Arabidopsis thaliana Cystinosin homolog (At5g40670) [P57758]

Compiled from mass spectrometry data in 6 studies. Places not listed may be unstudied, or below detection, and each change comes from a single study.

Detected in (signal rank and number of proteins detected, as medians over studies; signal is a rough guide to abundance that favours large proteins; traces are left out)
- root | #4200 of 6100 (2 studies, 3000 to 5300)

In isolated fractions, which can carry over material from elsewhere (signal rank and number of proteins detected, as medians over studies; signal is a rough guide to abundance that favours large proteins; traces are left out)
- root, plasma membrane | #820 of 4800 (1 study)

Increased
- 12-day-old Arabidopsis thaliana seedlings; snap33-1 mutant vs wild type: 1.7-fold (n=3)
- Arabidopsis thaliana Col-0 plants; nitrogen starvation vs control with nitrogen: quantified only in nitrogen starvation (n=4)
- Arabidopsis thaliana plants; nitrogen starvation vs control with nitrogen, in atg5 knockout: quantified only in atg5 N starvation (n=4)
- Arabidopsis thaliana plants; nitrogen starvation vs control with nitrogen, in atg8 nine-gene mutant: quantified only in atg8 N starvation (n=4)

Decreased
- 8-day-old dark-grown seedlings of Arabidopsis thaliana; lon1-1 mutant vs wild type Col-0: 1.5-fold (n=3)